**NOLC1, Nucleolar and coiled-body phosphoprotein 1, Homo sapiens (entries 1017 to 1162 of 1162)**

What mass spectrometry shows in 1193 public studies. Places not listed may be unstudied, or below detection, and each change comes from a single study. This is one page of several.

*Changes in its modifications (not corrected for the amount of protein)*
  S508 phosphorylation (Q14978): human BL-2 Burkitt lymphoma cells | 30 min anti-IgM stimulation vs unstimulated, both with DMSO solvent | 4.2× lower (n=2)
  S508 phosphorylation (Q14978): human HCT116 cells | Salmonella infection (30 min) vs uninfected | 1.8× lower (n=3)
  S508 phosphorylation (Q14978): human HCT116 cells | Salmonella infection (2 h) vs uninfected | 3.2× lower (n=3)
  S508 phosphorylation (Q14978): human HCT116 cells | Salmonella infection for 2 h vs 30 min | 1.9× lower (n=3)
  S508 phosphorylation (Q14978): human MCF7 breast cancer cells | long-term estrogen-deprived (LTED) cells in their own estrogen-free medium vs parental cells in normal medium | 4.1× lower (n=3)
  S508 phosphorylation (Q14978): human PANC-1 pancreatic carcinoma cells | vvDD-IL2 vaccinia virus infection vs mock | 1.8× lower (n=4)
  S508 phosphorylation (Q14978): human pancreatic ductal adenocarcinoma cells | copanlisib plus subasumstat (24 h) vs vehicle control (24 h) | 3.5× lower (n=3)
  S508 phosphorylation (Q14978): human RPE1 epithelial cells | DYRK1B-SFB overexpression (doxycycline, 36 h) vs DYRK1B control line | 1.4× lower (n=2)
  S508 phosphorylation (Q14978): human RPE-1 retinal pigment epithelial cells | DYRK1A(WT)-SFB overexpression vs parental | 2.3× lower (n=4)
  S508 phosphorylation (Q14978): human RPE-1 retinal pigment epithelial cells | kinase-dead DYRK1A(K188R)-SFB vs wild-type DYRK1A-SFB overexpression | 2.8× higher (n=4)
  S508 phosphorylation (Q14978): human pluripotent stem cells differentiating into cerebral organoids | 4 days vs 0 min of differentiation | 2.2× lower (n=4)
  S508 phosphorylation (Q14978): human pluripotent stem cells differentiating into cerebral organoids | 8 days vs 0 min of differentiation | 2.3× lower (n=4)
  S508 phosphorylation (Q14978): human SW-480 colorectal adenocarcinoma cells | LB-100 (4 µM, 12 h) vs untreated | 3.2× higher (n=4)
  S508 phosphorylation (Q14978): human SW837 colorectal cancer cells | MRTX1257 (24 h) vs DMSO | 1.5× lower (n=4)
  S508 phosphorylation (Q14978): human SW837 colorectal cancer cells | MRTX1257 (72 h) vs DMSO | 1.7× lower (n=4)
  S538 phosphorylation (Q14978): human MIA PaCa-2 pancreatic cancer cells | MRTX1257 (24 h) vs DMSO | 1.5× lower (n=4)
  S538 phosphorylation (Q14978): human retinal pigment epithelial cells | okadaic acid vs untreated | 1.4× lower (n=3)
  S538 phosphorylation (Q14978): human pluripotent stem cells differentiating into cerebral organoids | 4 days vs 0 min of differentiation | 1.5× lower (n=4)
  S538 phosphorylation (Q14978): human pluripotent stem cells differentiating into cerebral organoids | 8 days vs 0 min of differentiation | 1.8× lower (n=4)
  S538 phosphorylation (Q14978): human SW837 colorectal cancer cells | MRTX1257 (24 h) vs DMSO | 1.3× lower (n=4)
  S538 phosphorylation (Q14978): human SW837 colorectal cancer cells | MRTX1257 (72 h) vs DMSO | 1.4× lower (n=4)
  S538 phosphorylation (Q14978): human U251 glioblastoma cells | 10 µM L41 (72 h) vs untreated | 1.5× lower (n=4)
  S563 phosphorylation (Q14978): human 59M ovarian cancer cells | carboplatin vs untreated, control siRNA | 14× lower (n=4)
  S563 phosphorylation (Q14978): human NCI-H358 lung cancer cells | MRTX1257 (72 h) vs DMSO | 1.3× lower (n=4)
  S563 phosphorylation (Q14978): human Jurkat T cells | activation for 6 h vs unstimulated | 3× lower (n=3)
  S563 phosphorylation (Q14978): human retinal pigment epithelial cells | okadaic acid vs untreated | 1.4× lower (n=3)
  S563 phosphorylation (Q14978): human RPE1 epithelial cells | DYRK1B-SFB overexpression (doxycycline, 36 h) vs DYRK1B control line | 1.4× lower (n=2)
  S563 phosphorylation (Q14978): human pluripotent stem cells differentiating into cerebral organoids | 8 days vs 0 min of differentiation | 1.4× lower (n=4)
  S563 phosphorylation (Q14978): human SW837 colorectal cancer cells | MRTX1257 (72 h) vs DMSO | 1.5× lower (n=4)
  S622 phosphorylation (Q14978): human Jurkat T cells | activation for 6 h vs unstimulated | 5.7× higher (n=3)
  S622 phosphorylation (Q14978): human MIA PaCa-2 pancreatic cancer cells | MRTX1257 (24 h) vs DMSO | 1.4× lower (n=4)
  S622 phosphorylation (Q14978): human pluripotent stem cells differentiating into cerebral organoids | 4 days vs 0 min of differentiation | 1.3× lower (n=4)
  S622 phosphorylation (Q14978): human pluripotent stem cells differentiating into cerebral organoids | 8 days vs 0 min of differentiation | 1.5× lower (n=4)
  S623 phosphorylation (Q14978): human Jurkat T cells | activation for 6 h vs unstimulated | 2.4× higher (n=3)
  S623 phosphorylation (Q14978): human MIA PaCa-2 pancreatic cancer cells | P3H1 siRNA vs control siRNA | 9× higher (n=3)
  S623 phosphorylation (Q14978): human retinal pigment epithelial cells | okadaic acid vs untreated | 1.4× lower (n=3)
  S643 phosphorylation (Q14978): human 5637 bladder cancer cells | hypoxia and glucose deprivation vs normoxia and glucose-replete | quantified only in 5637 normoxia (n=3)
  S643 phosphorylation (Q14978): FACS-sorted erythroid cells from in vitro differentiation of human CD34+ hematopoietic stem and progenitor cells | orthochromatic stage vs polychromatophilic stage | 6.4× lower (n=4)
  S643 phosphorylation (Q14978): human NCI-H358 lung cancer cells | MRTX1257 (24 h) vs DMSO | 2× lower (n=4)
  S643 phosphorylation (Q14978): human MIA PaCa-2 pancreatic cancer cells | MRTX1257 (24 h) vs DMSO | 3.1× lower (n=4)
  S643 phosphorylation (Q14978): human OVCAR5 ovarian cancer cells | cisplatin for 24 h vs untreated, V5-CT45 cells | 2× lower (n=4)
  S643 phosphorylation (Q14978): human pancreatic ductal adenocarcinoma cells | copanlisib (24 h) vs vehicle control (24 h) | 2.7× lower (n=3)
  S643 phosphorylation (Q14978): human pancreatic ductal adenocarcinoma cells | copanlisib plus subasumstat (24 h) vs vehicle control (24 h) | 2.9× lower (n=3)
  S643 phosphorylation (Q14978): human retinal pigment epithelial cells | USP7 inhibitor (2 h) vs untreated | 3.7× lower (n=3)
  S643 phosphorylation (Q14978): human retinal pigment epithelial cells | USP7 inhibitor (4 h) vs untreated | 4.1× lower (n=2)
  S643 phosphorylation (Q14978): human retinal pigment epithelial cells | okadaic acid vs untreated | 1.3× lower (n=3)
  S643 phosphorylation (Q14978): human RPE1 epithelial cells | DYRK1B-SFB overexpression (doxycycline, 36 h) vs DYRK1B control line | 1.9× lower (n=2)
  S643 phosphorylation (Q14978): human RPE-1 retinal pigment epithelial cells | DYRK1A(WT)-SFB overexpression vs parental | 2.4× lower (n=4)
  S643 phosphorylation (Q14978): human RPE-1 retinal pigment epithelial cells | kinase-dead DYRK1A(K188R)-SFB vs wild-type DYRK1A-SFB overexpression | 2.3× higher (n=4)
  S643 phosphorylation (Q14978): human pluripotent stem cells differentiating into cerebral organoids | 4 days vs 0 min of differentiation | 1.9× lower (n=4)
  S643 phosphorylation (Q14978): human pluripotent stem cells differentiating into cerebral organoids | 8 days vs 0 min of differentiation | 2.8× lower (n=4)
  S643 phosphorylation (Q14978): human SW-480 colorectal adenocarcinoma cells | LB-100 (4 µM, 12 h) vs untreated | 1.8× higher (n=4)
  S643 phosphorylation (Q14978): human SW837 colorectal cancer cells | MRTX1257 (24 h) vs DMSO | 2× lower (n=4)
  S643 phosphorylation (Q14978): human SW837 colorectal cancer cells | MRTX1257 (72 h) vs DMSO | 4.5× lower (n=4)
  S643 phosphorylation (Q14978): human U251 glioblastoma cells | 10 µM L41 (72 h) vs untreated | 1.9× lower (n=4)
  S643 phosphorylation (Q14978): human U251 glioblastoma cells | 10 µM ALGERNON (72 h) vs untreated | 2× higher (n=4)
  S686 phosphorylation (Q14978): human cardiac myocytes (HCM) in culture | 10% serum (10 min) vs untreated | 2× higher (n=4)
  S686 phosphorylation (Q14978): human DLD-1 cells | 10% serum (10 min) vs untreated | 1.9× higher (n=4)
  S686 phosphorylation (Q14978): human HaCaT cells | 10% serum (10 min) vs untreated | 2.4× higher (n=4)
  S686 phosphorylation (Q14978): human hepatocellular carcinoma cells, phosphopeptide-enriched | glucagon vs vehicle | 3.5× higher (n=4)
  S686 phosphorylation (Q14978): human MIA PaCa-2 cells | 10% serum (10 min) vs untreated | 1.8× higher (n=4)
  S686 phosphorylation (Q14978): human ML-1 cells | 10% serum (10 min) vs untreated | 1.7× higher (n=4)
  S686 phosphorylation (Q14978): human OVCAR5 ovarian cancer cells | cisplatin for 24 h vs untreated, V5 control cells | 1.5× lower (n=4)
  S686 phosphorylation (Q14978): human OVCAR5 ovarian cancer cells | cisplatin for 24 h vs untreated, V5-CT45 cells | 2.9× lower (n=4)
  S686 phosphorylation (Q14978): human pancreatic ductal adenocarcinoma cells | copanlisib plus subasumstat (24 h) vs vehicle control (24 h) | 1.6× lower (n=3)
  S686 phosphorylation (Q14978): human retinal pigment epithelial cells | USP7 inhibitor (4 h) vs untreated | 1.4× higher (n=2)
  S686 phosphorylation (Q14978): human retinal pigment epithelial cells | okadaic acid vs untreated | 2.8× higher (n=3)
  S686 phosphorylation (Q14978): human RPE-1 retinal pigment epithelial cells | DYRK1A(WT)-SFB overexpression vs parental | 1.4× lower (n=4)
  S686 phosphorylation (Q14978): human RPE-1 retinal pigment epithelial cells | kinase-dead DYRK1A(K188R)-SFB vs wild-type DYRK1A-SFB overexpression | 1.8× higher (n=4)
  S688 phosphorylation (Q14978): human retinal pigment epithelial cells | USP7 inhibitor (2 h) vs untreated | 1.6× higher (n=3)
  S688 phosphorylation (Q14978): human retinal pigment epithelial cells | USP7 inhibitor (4 h) vs untreated | 2.1× higher (n=2)
  S688 phosphorylation (Q14978): human retinal pigment epithelial cells | okadaic acid vs untreated | 3.9× higher (n=3)
  S693 phosphorylation (Q14978): human retinal pigment epithelial cells | okadaic acid vs untreated | 1.3× lower (n=3)
  S698 phosphorylation (Q14978): human HCT116 cells | Salmonella infection (2 h) vs uninfected | 1.5× higher (n=3)
  S698 phosphorylation (Q14978): human Jurkat T cells | activation for 15 min vs unstimulated | 2.1× higher (n=3)
  S698 phosphorylation (Q14978): human Jurkat T cells | activation for 6 h vs unstimulated | 6× higher (n=3)
  S698 phosphorylation (Q14978): human Jurkat T cells | activation for 18 h vs unstimulated | 1.7× higher (n=3)
  S698 phosphorylation (Q14978): mononuclear cells from acute myeloid leukemia patient blood, snap-frozen | overnight delay vs direct processing, both snap-frozen | 4× lower (n=2)
  S698 phosphorylation (Q14978): human OVCAR5 ovarian cancer cells | cisplatin for 24 h vs untreated, V5 control cells | 1.8× lower (n=4)
  S698 phosphorylation (Q14978): human OVCAR5 ovarian cancer cells | cisplatin for 24 h vs untreated, V5-CT45 cells | 1.9× lower (n=4)
  S698 phosphorylation (Q14978): human RPE-1 retinal pigment epithelial cells | kinase-dead DYRK1A(K188R)-SFB vs wild-type DYRK1A-SFB overexpression | 1.6× lower (n=4)
  S698 phosphorylation (Q14978): human pluripotent stem cells differentiating into cerebral organoids | 4 days vs 0 min of differentiation | 1.4× lower (n=4)
  S698 phosphorylation (Q14978): human pluripotent stem cells differentiating into cerebral organoids | 8 days vs 0 min of differentiation | 1.4× lower (n=4)
  S83 phosphorylation (Q14978): human MM.1S multiple myeloma cells | 18 nM carfilzomib (24 h) vs DMSO | 25× higher (n=3)
  T188 phosphorylation (Q14978): human A549 cells | HBSS starvation (1 h) vs fed DMEM | 1.9× lower (n=6)
  T188 phosphorylation (Q14978): human BL-2 Burkitt lymphoma cells | 30 min anti-IgM stimulation vs unstimulated, both with DMSO solvent | 2.3× lower (n=2)
  T188 phosphorylation (Q14978): human PANC-1 pancreatic carcinoma cells | vvDD-IL2 vaccinia virus infection vs mock | 2.9× lower (n=4)
  T188 phosphorylation (Q14978): human SW-480 colorectal adenocarcinoma cells | LB-100 (4 µM, 12 h) vs untreated | 3.2× higher (n=4)
  T188 phosphorylation (Q14978): human SW837 colorectal cancer cells | MRTX1257 (24 h) vs DMSO | 1.6× lower (n=4)
  T188 phosphorylation (Q14978): human SW837 colorectal cancer cells | MRTX1257 (72 h) vs DMSO | 2.1× lower (n=4)
  T597 phosphorylation (Q14978): human A549 cells | HBSS starvation (1 h) vs fed DMEM | 1.8× lower (n=6)
  T597 phosphorylation (Q14978): human BL-2 Burkitt lymphoma cells | 30 min anti-IgM stimulation vs unstimulated, both with DMSO solvent | 4.6× lower (n=2)
  T597 phosphorylation (Q14978): human NCI-H358 lung cancer cells | MRTX1257 (24 h) vs DMSO | 1.9× lower (n=4)
  T597 phosphorylation (Q14978): human Jurkat T cells | activation for 18 h vs unstimulated | 3.6× lower (n=3)
  T597 phosphorylation (Q14978): human MIA PaCa-2 pancreatic cancer cells | MRTX1257 (24 h) vs DMSO | 2× lower (n=4)
  T597 phosphorylation (Q14978): human PANC-1 pancreatic carcinoma cells | vvDD-IL2 vaccinia virus infection vs mock | 2.7× lower (n=4)
  T597 phosphorylation (Q14978): human pancreatic ductal adenocarcinoma cells | copanlisib (24 h) vs vehicle control (24 h) | 3.5× lower (n=3)
  T597 phosphorylation (Q14978): human pancreatic ductal adenocarcinoma cells | copanlisib plus subasumstat (24 h) vs vehicle control (24 h) | 3.7× lower (n=3)
  T597 phosphorylation (Q14978): human retinal pigment epithelial cells | USP7 inhibitor (2 h) vs untreated | 1.3× higher (n=3)
  T597 phosphorylation (Q14978): human RPE-1 retinal pigment epithelial cells | DYRK1A(WT)-SFB overexpression vs parental | 2.3× lower (n=4)
  T597 phosphorylation (Q14978): human RPE-1 retinal pigment epithelial cells | kinase-dead DYRK1A(K188R)-SFB vs wild-type DYRK1A-SFB overexpression | 2.9× higher (n=4)
  T597 phosphorylation (Q14978): human pluripotent stem cells differentiating into cerebral organoids | 4 days vs 0 min of differentiation | 2.1× lower (n=4)
  T597 phosphorylation (Q14978): human pluripotent stem cells differentiating into cerebral organoids | 8 days vs 0 min of differentiation | 2.5× lower (n=4)
  T597 phosphorylation (Q14978): human SW-480 colorectal adenocarcinoma cells | LB-100 (4 µM, 12 h) vs untreated | 4.5× higher (n=4)
  T597 phosphorylation (Q14978): human SW837 colorectal cancer cells | MRTX1257 (24 h) vs DMSO | 1.4× lower (n=4)
  T597 phosphorylation (Q14978): human SW837 colorectal cancer cells | MRTX1257 (72 h) vs DMSO | 1.6× lower (n=4)
  T607 phosphorylation (Q14978): human A549 cells | HBSS starvation (1 h) vs fed DMEM | 1.8× lower (n=6)
  T607 phosphorylation (Q14978): human ACHN kidney cancer cells with scrambled shRNA | ionizing irradiation vs not irradiated, scrambled shRNA | 3.1× lower (n=4)
  T607 phosphorylation (Q14978): human ACHN kidney cancer cells with RICTOR shRNA | ionizing irradiation vs not irradiated, RICTOR knockdown | 2.9× lower (n=4)
  T607 phosphorylation (Q14978): human BL-2 Burkitt lymphoma cells | 30 min anti-IgM stimulation vs unstimulated, both with DMSO solvent | 2.2× lower (n=2)
  T607 phosphorylation (Q14978): FACS-sorted erythroid cells from in vitro differentiation of human CD34+ hematopoietic stem and progenitor cells | orthochromatic stage vs polychromatophilic stage | 5.4× lower (n=4)
  T607 phosphorylation (Q14978): human Jurkat T cells | activation for 15 min vs unstimulated | 1.5× lower (n=3)
  T607 phosphorylation (Q14978): human MIA PaCa-2 pancreatic cancer cells | MRTX1257 (24 h) vs DMSO | 2.1× lower (n=4)
  T607 phosphorylation (Q14978): human PANC-1 pancreatic carcinoma cells | vvDD-IL2 vaccinia virus infection vs mock | 1.7× lower (n=4)
  T607 phosphorylation (Q14978): human pancreatic ductal adenocarcinoma cells | copanlisib (24 h) vs vehicle control (24 h) | 2.7× lower (n=3)
  T607 phosphorylation (Q14978): human pancreatic ductal adenocarcinoma cells | copanlisib plus subasumstat (24 h) vs vehicle control (24 h) | 3× lower (n=3)
  T607 phosphorylation (Q14978): human retinal pigment epithelial cells | okadaic acid vs untreated | 1.5× lower (n=3)
  T607 phosphorylation (Q14978): human RPE1 epithelial cells | DYRK1B-SFB overexpression (doxycycline, 36 h) vs DYRK1B control line | 3× lower (n=2)
  T607 phosphorylation (Q14978): human RPE-1 retinal pigment epithelial cells | DYRK1A(WT)-SFB overexpression vs parental | 2.5× lower (n=4)
  T607 phosphorylation (Q14978): human RPE-1 retinal pigment epithelial cells | kinase-dead DYRK1A(K188R)-SFB vs wild-type DYRK1A-SFB overexpression | 2.9× higher (n=4)
  T607 phosphorylation (Q14978): human SW-480 colorectal adenocarcinoma cells | LB-100 (4 µM, 12 h) vs untreated | 2.9× higher (n=4)
  T607 phosphorylation (Q14978): human U251 glioblastoma cells | 10 µM L41 (72 h) vs untreated | 1.6× lower (n=4)
  T607 phosphorylation (Q14978): human U251 glioblastoma cells | 10 µM ALGERNON (72 h) vs untreated | 2.4× higher (n=4)
  T607 and/or T610 phosphorylation (Q14978): human HepG2 cells | 10% serum (10 min) vs untreated | 2× lower (n=4)
  T607 and/or T610 phosphorylation (Q14978): human OE19 oesophageal adenocarcinoma cells | lapatinib (24 h) vs DMSO | 1.7× higher (n=3)
  T607 and/or T610 phosphorylation (Q14978): human U2OS cells | SP600125 (10 µM, 48 h) vs DMSO | 1.3× higher (n=3)
  T607 and/or T610 phosphorylation (Q14978): orthotopic xenograft tumours of human HPAF-II pancreatic cancer cells in NSG mice | ETC-159 (56 h) vs vehicle | 7.8× lower (n=5)
  T610 phosphorylation (Q14978): human A549 cells | HBSS starvation (1 h) vs fed DMEM | 1.8× lower (n=6)
  T610 phosphorylation (Q14978): human ACHN kidney cancer cells with scrambled shRNA | ionizing irradiation vs not irradiated, scrambled shRNA | 3× lower (n=4)
  T610 phosphorylation (Q14978): human ACHN kidney cancer cells with RICTOR shRNA | ionizing irradiation vs not irradiated, RICTOR knockdown | 2.8× lower (n=4)
  T610 phosphorylation (Q14978): human BL-2 Burkitt lymphoma cells | 30 min anti-IgM stimulation vs unstimulated, both with DMSO solvent | 2.2× lower (n=2)
  T610 phosphorylation (Q14978): FACS-sorted erythroid cells from in vitro differentiation of human CD34+ hematopoietic stem and progenitor cells | orthochromatic stage vs polychromatophilic stage | 5.4× lower (n=4)
  T610 phosphorylation (Q14978): human HCT116 cells | Salmonella infection (30 min) vs uninfected | 2.7× lower (n=3)
  T610 phosphorylation (Q14978): human HCT116 cells | Salmonella infection (2 h) vs uninfected | 2.3× lower (n=3)
  T610 phosphorylation (Q14978): human Jurkat T cells | activation for 15 min vs unstimulated | 1.5× lower (n=3)
  T610 phosphorylation (Q14978): human MM.1S multiple myeloma cells | 18 nM carfilzomib (24 h) vs DMSO | 15× higher (n=3)
  T610 phosphorylation (Q14978): human PANC-1 pancreatic carcinoma cells | vvDD-IL2 vaccinia virus infection vs mock | 1.6× lower (n=4)
  T610 phosphorylation (Q14978): human pancreatic ductal adenocarcinoma cells | copanlisib plus subasumstat (24 h) vs vehicle control (24 h) | 2.2× lower (n=3)
  T610 phosphorylation (Q14978): human retinal pigment epithelial cells | okadaic acid vs untreated | 1.3× lower (n=3)
  T610 phosphorylation (Q14978): human RPE1 epithelial cells | DYRK1B-SFB overexpression (doxycycline, 36 h) vs DYRK1B control line | 1.3× higher (n=2)
  T610 phosphorylation (Q14978): human RPE-1 retinal pigment epithelial cells | DYRK1A(WT)-SFB overexpression vs parental | 2.5× lower (n=4)
  T610 phosphorylation (Q14978): human RPE-1 retinal pigment epithelial cells | kinase-dead DYRK1A(K188R)-SFB vs wild-type DYRK1A-SFB overexpression | 2.9× higher (n=4)
  T610 phosphorylation (Q14978): human pluripotent stem cells differentiating into cerebral organoids | 8 days vs 0 min of differentiation | 1.6× lower (n=4)
  T610 phosphorylation (Q14978): human SW-480 colorectal adenocarcinoma cells | LB-100 (4 µM, 12 h) vs untreated | 3× higher (n=4)
  T610 phosphorylation (Q14978): human U251 glioblastoma cells | 10 µM L41 (72 h) vs untreated | 1.6× lower (n=4)
  T610 phosphorylation (Q14978): human U251 glioblastoma cells | 10 µM ALGERNON (72 h) vs untreated | 2.4× higher (n=4)